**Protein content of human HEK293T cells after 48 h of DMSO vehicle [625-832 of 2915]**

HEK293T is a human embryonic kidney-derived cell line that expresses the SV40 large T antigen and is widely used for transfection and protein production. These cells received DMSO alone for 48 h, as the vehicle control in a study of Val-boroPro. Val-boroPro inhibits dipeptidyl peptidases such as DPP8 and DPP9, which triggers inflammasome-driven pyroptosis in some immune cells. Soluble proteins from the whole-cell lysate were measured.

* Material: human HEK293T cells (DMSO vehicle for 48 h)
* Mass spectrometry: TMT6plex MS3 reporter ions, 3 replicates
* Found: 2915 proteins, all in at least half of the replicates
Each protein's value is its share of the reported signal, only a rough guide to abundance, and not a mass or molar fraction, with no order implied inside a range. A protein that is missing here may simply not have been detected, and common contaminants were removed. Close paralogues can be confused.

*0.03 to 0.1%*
Id	Accession	Description
A0A096LPI6	A0A096LPI6	Uncharacterized protein
A0A140VK70	A0A140VK70	Testis secretory sperm-binding protein Li 197a
A8K3A8	A8K3A8	cDNA FLJ75085, highly similar to Homo sapiens glutaminyl-tRNA synthetase (QARS), mRNA
A8K3K1	A8K3K1	cDNA FLJ78096, highly similar to Homo sapiens actin, alpha, cardiac muscle (ACTC), mRNA
A8K5Y7	A8K5Y7	cDNA FLJ78655, highly similar to Homo sapiens exportin 5 (XPO5), mRNA
A8KAM9	A8KAM9	Peptidyl-prolyl cis-trans isomerase E
ABCE1	P61221	ATP-binding cassette sub-family E member 1
ACTL6A	O96019	Actin-like protein 6A
ADSS2	P30520	Adenylosuccinate synthetase isozyme 2
AGPS	O00116	Alkyldihydroxyacetonephosphate synthase, peroxisomal
AHSA1	O95433	Activator of 90 kDa heat shock protein ATPase homolog 1
AIMP1	Q12904	Aminoacyl tRNA synthase complex-interacting multifunctional protein 1
ALDH1B1	P30837	Aldehyde dehydrogenase X, mitochondrial
ALDH3A2	P51648	Aldehyde dehydrogenase family 3 member A2
ALDH9A1	P49189	4-trimethylaminobutyraldehyde dehydrogenase
AP2M1	E9PFW3	AP-2 complex subunit mu
APEX1	P27695	DNA repair nuclease/redox regulator APEX1
APMAP	Q9HDC9	Adipocyte plasma membrane-associated protein
ARF4	P18085	ADP-ribosylation factor 4
ATP5IF1	Q9UII2	ATPase inhibitor, mitochondrial
ATP6V1A	P38606	V-type proton ATPase catalytic subunit A
ATXN2L	Q8WWM7	Ataxin-2-like protein
B2R791	B2R791	cDNA, FLJ93335, highly similar to Homo sapiens PRP3 pre-mRNA processing factor 3 homolog (yeast) (PRPF3), mRNA
B2RDD7	B2RDD7	Protein arginine N-methyltransferase 5
B2RDE8	B2RDE8	cDNA, FLJ96580, highly similar to Homo sapiens hepatoma-derived growth factor (high-mobility group protein 1-like) (HDGF), mRNA
B2RDZ9	B2RDZ9	Exosome component 7
B2RE40	B2RE40	cDNA, FLJ96911, highly similar to Homo sapiens nucleosomal binding protein 1 (NSBP1), mRNA
B3KM34	B3KM34	cDNA FLJ10132 fis, clone HEMBA1003046, highly similar to Mitochondrial-processing peptidase subunit beta, mitochondrial (EC 3.4.24.64)
B3KSQ1	B3KSQ1	cDNA FLJ36768 fis, clone ADIPS1000064, highly similar to Synaptic glycoprotein SC2
B4DTK7	B4DTK7	cDNA FLJ61387, highly similar to Homo sapiens conserved nuclear protein NHN1 (NHN1), mRNA
B4DZF2	B4DZF2	cDNA FLJ59571, highly similar to Eukaryotic translation initiation factor 4gamma 2
B7Z6F7	B7Z6F7	cDNA FLJ61705, highly similar to Symplekin
B7ZB83	B7ZB83	cDNA, FLJ79447, highly similar to Nucleosome assembly protein 1-like 4
BUB3	O43684	Mitotic checkpoint protein BUB3
C1orf33	A0A024RAE1	Ribosome assembly factor mrt4
CAPZA1	P52907	F-actin-capping protein subunit alpha-1
CAPZB	B1AK88	Capping protein (Actin filament) muscle Z-line, beta, isoform CRA_d
CBR1	P16152	Carbonyl reductase [NADPH] 1
CCDC47	Q96A33	PAT complex subunit CCDC47
CDC37	A0A024R7B7	CDC37 cell division cycle 37 homolog (S. cerevisiae), isoform CRA_a
CDC42	A0A024RAE4	Cell division cycle 42 (GTP binding protein, 25kDa), isoform CRA_a
CDC73	Q6P1J9	Parafibromin
CEBPZ	Q03701	CCAAT/enhancer-binding protein zeta
CFL2	Q549N0	Cofilin 2 (Muscle), isoform CRA_a
CHAF1A	D6W625	Chromatin assembly factor 1, subunit A (P150), isoform CRA_a
CHORDC1	A0A024R394	Cysteine and histidine-rich domain (CHORD)-containing 1, isoform CRA_c
CLTA	P09496	Clathrin light chain A
COII	Q4GCC3	Cytochrome c oxidase subunit 2
COPG1	Q9Y678	Coatomer subunit gamma-1
CPSF7	Q8N684	Cleavage and polyadenylation specificity factor subunit 7
CPT2	A0A1B0GVF3	Carnitine O-palmitoyltransferase 2, mitochondrial
CYCS	P99999	Cytochrome c
DDOST	A0A024RAD5	Dolichyl-diphosphooligosaccharide--protein glycosyltransferase 48 kDa subunit
DDX42	Q86XP3	ATP-dependent RNA helicase DDX42
DDX50	Q9BQ39	ATP-dependent RNA helicase DDX50
DKFZp686L20222	Q5H9N4	Uncharacterized protein DKFZp686L20222
DLST	P36957	Dihydrolipoyllysine-residue succinyltransferase component of 2-oxoglutarate dehydrogenase complex, mitochondrial
DNAJB11	Q9UBS4	DnaJ homolog subfamily B member 11
DNAJC8	O75937	DnaJ homolog subfamily C member 8
DNCL1	Q6FGH9	DNCL1 protein
DRG1	Q9Y295	Developmentally-regulated GTP-binding protein 1
EDC4	Q6P2E9	Enhancer of mRNA-decapping protein 4
EEF1A2	Q05639	Elongation factor 1-alpha 2
EIF1AX	P47813	Eukaryotic translation initiation factor 1A, X-chromosomal
EIF2A	Q9BY44	Eukaryotic translation initiation factor 2A
EIF3D	O15371	Eukaryotic translation initiation factor 3 subunit D
EIF3F	B3KSH1	Eukaryotic translation initiation factor 3 subunit F
EIF3M	Q7L2H7	Eukaryotic translation initiation factor 3 subunit M
EMD	P50402	Emerin
ESYT1	Q9BSJ8	Extended synaptotagmin-1
ETF1	P62495	Eukaryotic peptide chain release factor subunit 1
EXOSC10	Q01780	Exosome complex component 10
F8W031	F8W031	DUF3456 domain-containing protein
FAM136A	E7EQY1	Protein FAM136A
FARSA	K7ER00	Phenylalanine--tRNA ligase alpha subunit
FHL1	Q13642	Four and a half LIM domains protein 1
FKBP10	Q96AY3	Peptidyl-prolyl cis-trans isomerase FKBP10
FKBP3	Q00688	Peptidyl-prolyl cis-trans isomerase FKBP3
GMPS	P49915	GMP synthase [glutamine-hydrolyzing]
GNAS	Q5JWF2	Guanine nucleotide-binding protein G(s) subunit alpha isoforms XLas
H0YHG0	H0YHG0	DnaJ homolog subfamily C member 14
H1-0	P07305	Histone H1.0
H2BC26	Q8N257	Histone H2B type 3-B
HARS1	P12081	Histidine--tRNA ligase, cytoplasmic
HMGB1	A0A024RDR0	High-mobility group box 1, isoform CRA_a
HMGB2	P26583	High mobility group protein B2
HMGN1	P05114	Non-histone chromosomal protein HMG-14
HTATSF1	O43719	17S U2 SnRNP complex component HTATSF1
IDH2	P48735	Isocitrate dehydrogenase [NADP], mitochondrial
ITGB1	P05556	Integrin beta-1
LAP3	P28838	Cytosol aminopeptidase
LAS1L	Q9Y4W2	Ribosomal biogenesis protein LAS1L
LOC102724159	A0A0B4J2E5	Uncharacterized protein
LOC51064	Q6FII1	Glutathione S-transferase kappa
MANF	A8K878	Mesencephalic astrocyte-derived neurotrophic factor
MARCKSL1	P49006	MARCKS-related protein
MOGS	Q13724	Mannosyl-oligosaccharide glucosidase
MRPL48	Q96GC5	Large ribosomal subunit protein mL48
MSH2	P43246	DNA mismatch repair protein Msh2
MSH6	P52701	DNA mismatch repair protein Msh6
MSN	P26038	Moesin
MTDH	Q86UE4	Protein LYRIC
MYL6	G8JLA2	Myosin light polypeptide 6
MYO1C	O00159	Unconventional myosin-Ic
NACA	E9PAV3	Nascent polypeptide-associated complex subunit alpha, muscle-specific form
NAP1L1	A0A024RBB7	Nucleosome assembly protein 1-like 1, isoform CRA_a
NARS1	O43776	Asparagine--tRNA ligase, cytoplasmic
NCBP1	Q09161	Nuclear cap-binding protein subunit 1
NDUFA4	O00483	Cytochrome c oxidase subunit NDUFA4
NHP2L1	Q6FHM6	NHP2 non-histone chromosome protein 2-like 1 (S. cerevisiae)
NIPSNAP1	Q9BPW8	Protein NipSnap homolog 1
NOL11	Q9H8H0	Nucleolar protein 11
NOMO1	A0A087X117	Nodal modulator 1
NOP16	Q9Y3C1	Nucleolar protein 16
NSDHL	Q15738	Sterol-4-alpha-carboxylate 3-dehydrogenase, decarboxylating
NSF	P46459	Vesicle-fusing ATPase
NSUN2	Q08J23	RNA cytosine C(5)-methyltransferase NSUN2
NUP107	P57740	Nuclear pore complex protein Nup107
NUP210	Q8TEM1	Nuclear pore membrane glycoprotein 210
NUP214	A0A024R8B6	Nucleoporin 214kDa, isoform CRA_b
NXF1	Q9UBU9	Nuclear RNA export factor 1
PCK2	Q16822	Phosphoenolpyruvate carboxykinase [GTP], mitochondrial
PDS5A	G1UI16	SCC-112 protein, isoform CRA_b
PEBP1	D9IAI1	Epididymis secretory protein Li 34
PGRMC1	Q6IB11	PGRMC1 protein
PHF6	A0A0D9SGE8	PHD finger protein 6
PIN4	Q9Y237	Peptidyl-prolyl cis-trans isomerase NIMA-interacting 4
PLRG1	O43660	Pleiotropic regulator 1
PMPCA	Q10713	Mitochondrial-processing peptidase subunit alpha
PNPT1	Q8TCS8	Polyribonucleotide nucleotidyltransferase 1, mitochondrial
PPAN	Q9NQ55	Suppressor of SWI4 1 homolog
PPP5C	P53041	Serine/threonine-protein phosphatase 5
PSMA2	A0A024RA52	Proteasome subunit alpha type
PSMA4	P25789	Proteasome subunit alpha type-4
PSMB1	P20618	Proteasome subunit beta type-1
PSMC4	P43686	26S proteasome regulatory subunit 6B
PSMC5	P62195	26S proteasome regulatory subunit 8
PSMD11	O00231	26S proteasome non-ATPase regulatory subunit 11
PSMD12	A0A0S2Z489	Proteasome (Prosome, macropain) 26S subunit, non-ATPase, 12, isoform CRA_a
PSMD13	A0A024R201	Proteasome (Prosome, macropain) 26S subunit, non-ATPase, 13, isoform CRA_a
PSME3	P61289	Proteasome activator complex subunit 3
PYCR2	A0A0S2Z5U6	Pyrroline-5-carboxylate reductase
Q59ED7	Q59ED7	NADPH--hemoprotein reductase
Q5U043	Q5U043	S-(hydroxymethyl)glutathione dehydrogenase
Q8TA92	Q8TA92	Similar to AFG3 ATPase family gene 3-like 2 (Yeast)
RAB14	A0A024R845	RAB14, member RAS oncogene family, isoform CRA_a
RAB5C	P51148	Ras-related protein Rab-5C
RAC1	P63000	Ras-related C3 botulinum toxin substrate 1
RAP1B	A0A024RB87	RAP1B, member of RAS oncogene family, isoform CRA_a
RBM10	P98175	RNA-binding protein 10
RBM8	A0A023T787	RNA-binding protein 8A
RCN2	Q14257	Reticulocalbin-2
RDX	P35241	Radixin
RFC3	A0A024RDQ8	Replication factor C (Activator 1) 3, 38kDa, isoform CRA_a
RHOA	A0A024R324	Ras homolog gene family, member A, isoform CRA_a
RPL21	Q6IAX2	RPL21 protein
RPL32	F8W727	60S ribosomal protein L32
RPL35	A0A024R866	Ribosomal protein L35, isoform CRA_a
RPL36A	J3KQN4	60S ribosomal protein L36a
RPN2	P04844	Dolichyl-diphosphooligosaccharide--protein glycosyltransferase subunit 2
RPS14	P62263	Small ribosomal subunit protein uS11
RPS18	P62269	Small ribosomal subunit protein uS13
RPS21	Q6FGH5	RPS21 protein
RRP9	O43818	U3 small nucleolar RNA-interacting protein 2
SARS	Q5T5C7	Serine--tRNA ligase, cytoplasmic
SCP2	P22307	Sterol carrier protein 2
SEC63	A0A0S2Z5M1	SEC63-like (S. cerevisiae)
SET	Q5VXV3	SET
SF3B6	Q9Y3B4	Splicing factor 3B subunit 6
SLC1A5	Q15758	Neutral amino acid transporter B(0)
SLC25A24	Q6NUK1	Mitochondrial adenyl nucleotide antiporter SLC25A24
SMARCA4	A0A0A0MT49	Transcription activator BRG1
SNRNP40	Q96DI7	U5 small nuclear ribonucleoprotein 40 kDa protein
SNRPB2	P08579	U2 small nuclear ribonucleoprotein B''
SNRPD3	P62318	Small nuclear ribonucleoprotein Sm D3
SNW1	Q13573	SNW domain-containing protein 1
SRP14	P37108	Signal recognition particle 14 kDa protein
SRPK1	Q96SB4	SRSF protein kinase 1
SRPRB	Q9Y5M8	Signal recognition particle receptor subunit beta
SRRM1	A0A0S2Z4Z6	Serine/arginine repetitive matrix 1 isoform 2
SRSF10	O75494	Serine/arginine-rich splicing factor 10
SUGP2	M0R2Z9	SURP and G-patch domain-containing protein 2
SUMO3	A8MU27	Small ubiquitin-related modifier 3
SUPT5H	O00267	Transcription elongation factor SPT5
TBCA	E5RJD8	Tubulin-specific chaperone A
TCERG1	O14776	Transcription elongation regulator 1
TIMM50	Q0VAB1	Translocase of inner mitochondrial membrane 50 homolog (S. cerevisiae)
TOMM40	O96008	Mitochondrial import receptor subunit TOM40 homolog
TPT1	A0A0B4J2C3	Translationally-controlled tumor protein
TRMT10C	Q7L0Y3	tRNA methyltransferase 10 homolog C
TSFM	E5KS95	Elongation factor Ts, mitochondrial
TUBB4B	P68371	Tubulin beta-4B chain
UBE2M	P61081	NEDD8-conjugating enzyme Ubc12
URB1	O60287	Nucleolar pre-ribosomal-associated protein 1
USP39	Q53GS9	Ubiquitin carboxyl-terminal hydrolase 39
USP7	Q93009	Ubiquitin carboxyl-terminal hydrolase 7
UTP4	Q969X6	U3 small nucleolar RNA-associated protein 4 homolog
VAPB	O95292	Vesicle-associated membrane protein-associated protein B/C
VARS	A0A024RCN6	Valine--tRNA ligase
WDR12	Q9GZL7	Ribosome biogenesis protein WDR12
WDR18	Q9BV38	WD repeat-containing protein 18
WDR43	Q15061	WD repeat-containing protein 43
WDR75	Q8IWA0	WD repeat-containing protein 75
YBX1	H0Y449	Nuclease-sensitive element-binding protein 1
YME1L1	Q96TA2	ATP-dependent zinc metalloprotease YME1L1
YWHAG	P61981	14-3-3 protein gamma
ZC3H15	Q8WU90	Zinc finger CCCH domain-containing protein 15
ZFR	B2RNR6	Zinc finger RNA binding protein